== Drosophila melanogaster sxc (Protein O-GlcNAc transferase) ==

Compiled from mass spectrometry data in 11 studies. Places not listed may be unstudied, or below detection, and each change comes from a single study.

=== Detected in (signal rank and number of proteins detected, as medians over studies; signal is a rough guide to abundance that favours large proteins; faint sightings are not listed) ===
- S2R+ cells | #560 of 4200 (1 study)
- head | #1500 of 5300 (3 studies, 470 to 2100)
- prepupa | #2400 of 6900 (1 study)
- larva | #2800 of 5100 (2 studies, 2100 to 3500)

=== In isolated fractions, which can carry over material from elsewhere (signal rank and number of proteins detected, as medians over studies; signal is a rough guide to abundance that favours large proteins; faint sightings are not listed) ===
- Kc167 cells, nucleus | #500 of 3600 (1 study)

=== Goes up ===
- P. entomophila infection (6 h) vs uninfected — dissected guts of adult male Drosophila melanogaster — 2.3-fold (n=5)
- P. entomophila infection (16 h) vs uninfected — dissected guts of adult female Drosophila melanogaster — 2.7-fold (n=5)

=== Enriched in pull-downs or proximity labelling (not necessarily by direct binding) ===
- Toll-8::sYFP2 GFP-Trap pull-down vs control GFP-Trap pull-down without GFP — anti-GFP pull-downs from Drosophila melanogaster embryos — quantified only in Toll-8::sYFP2 (n=3)
- NTAP-Ph pull-down vs mock pull-down — anti-protein A pull-downs from cryo-milled Drosophila melanogaster embryos — 9.7-fold (n=3)
- anti-BRP immunoprecipitation vs IgG control — immunoprecipitates from synaptosome preparations of adult Drosophila melanogaster heads — 16-fold (n=4)